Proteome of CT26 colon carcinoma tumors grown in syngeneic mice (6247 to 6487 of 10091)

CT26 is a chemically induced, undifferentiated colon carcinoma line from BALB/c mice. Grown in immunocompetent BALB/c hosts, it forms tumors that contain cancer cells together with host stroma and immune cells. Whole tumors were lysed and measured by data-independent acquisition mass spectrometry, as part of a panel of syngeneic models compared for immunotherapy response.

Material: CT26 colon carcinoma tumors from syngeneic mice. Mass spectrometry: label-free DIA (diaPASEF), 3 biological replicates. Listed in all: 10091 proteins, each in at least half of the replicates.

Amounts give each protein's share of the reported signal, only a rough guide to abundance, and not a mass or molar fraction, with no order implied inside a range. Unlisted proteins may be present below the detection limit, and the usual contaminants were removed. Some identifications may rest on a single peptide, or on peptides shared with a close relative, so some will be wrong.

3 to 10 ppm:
• Aagab
• Acod1
• Acsf3
• Aen
• Afg1l
• Agap3
• Alcam
• Aldh4a1
• Alkbh6
• Ankrd27
• Anxa9
• Ap1g2
• Ap3s2
• Ap4e1
• Ap4s1
• Arl6ip4
• Arsa
• Atp1b1
• Avpi1
• B4galt5
• B9d1
• Bcr
• Bin2
• Bin3
• Bola3
• Bsdc1
• Btk
• Cacna1s
• Cbx6
• Ccdc102a
• Ccdc43
• Cd300lf
• Cenph
• Cep89
• Cgrrf1
• Ch25h
• Chd8
• Cic
• Clec6a
• Cnnm4
• Crcp
• Cryzl2
• Cx3cr1
• Cyb5r4
• Dcxr
• Ddr1
• Dennd4b
• Dffa
• Dgka
• Dgkz
• Dhrs9
• Dhx58
• Diaph2
• Diaph3
• Dis3l
• Dmtn
• Dnah8
• Dnajc16
• Dnal4
• Dse
• Dus2
• Ect2
• Eef1akmt2
• Eef2k
• Engase
• Entpd5
• Epg5
• Epm2aip1
• Esco2
• Faim
• Fam111a
• Fam118a
• Fbxl8
• Fbxo38
• Fbxo5
• Fig4
• Gemin8
• Ggt5
• Gnpda2
• Golga4
• Gp1ba
• Gpatch8
• Gpn1
• Gpr137b
• Gps2
• Haus2
• Hint3
• Hmgcs2
• Hspa1l
• Iba57
• Ift140
• Igf2bp1
• Ino80c
• Inpp5b
• Ints15
• Irak4
• Itga4
• Kalrn
• Kat8
• Katnb1
• Klhl11
• Ldlrap1
• Lhfpl2
• Lipa
• Lrrc14
• Lrrk2
• Ly86
• Lyplal1
• Mafk
• Map4k5
• Mbtps1
• Med11
• Med8
• Mettl15
• Mfsd3
• Mob2
• Mocs2
• Morf4l1
• Mpp2
• Mrpl51
• Msx1
• Mtrf1l
• Nanp
• Nav1
• Nfrkb
• Ngrn
• Nipa1
• Nr2c2
• Ntaq1
• Ogfod1
• Ig kappa chain V-II region 7S34.1 (P01630)
• Ig kappa chain V-V region HP 91A3 (P01648)
• Ig kappa chain V-III region PC 7175 (P01671)
• Ig lambda-1 chain V region (P01723)
• Palm3
• Pank2
• Pbx2
• Pcnt
• Pex10
• Phactr1
• Phf19
• Phxr5
• Pick1
• Pigh
• Pigo
• Pigq
• Plaat3
• Plekhf2
• Pnkd
• Polk
• Polr3h
• Pop5
• Prxl2b
• Ptpn14
• Ptpn21
• Pus3
• Pyroxd2
• UPF0711 protein C18orf21 homolog (Q5XFZ0)
• UPF0235 protein C15orf40 homolog (Q9CRC3)
• R3hcc1
• R3hdm4
• Rab3a
• Retreg3
• Rgp1
• Rin2
• Rint1
• Rnaseh1
• Rps6ka5
• Rtkn
• Rufy4
• Saysd1
• Sema4b
• Septin5
• Serac1
• Sin3b
• Sirpa
• Skt
• Slain2
• Slc25a25
• Slc25a28
• Slc25a31
• Slc25a33
• Slc2a8
• Slc35d2
• Slc36a1
• Smad3
• Smarcal1
• Smn1
• Smpd2
• Snx21
• Sowahc
• Spen
• Srfbp1
• St3gal4
• Steap4
• Stk11ip
• Stk16
• Syk
• Synrg
• Sys1
• Tank
• Thap11
• Thg1l
• Timp3
• Tipin
• Tmed3
• Tmem129
• Tmem222
• Tmem50b
• Tnfrsf26
• Topbp1
• Tor2a
• Tox4
• Trim11
• Trip4
• Trit1
• Trpm4
• Ttc19
• Ttc5
• Tti1
• Tubgcp4
• Twist2
• Tyw3
• Ube2l6
• Ube3b
• Ubiad1
• Ubtd1
• Usp33
• Usp34
• Usp6nl
• Uvrag
• Wdr47
• Wdtc1
• Wrn
• Zeb2
• Zfx
• Znf507
• Znf668
• Znf687
• Znf692
• Znf740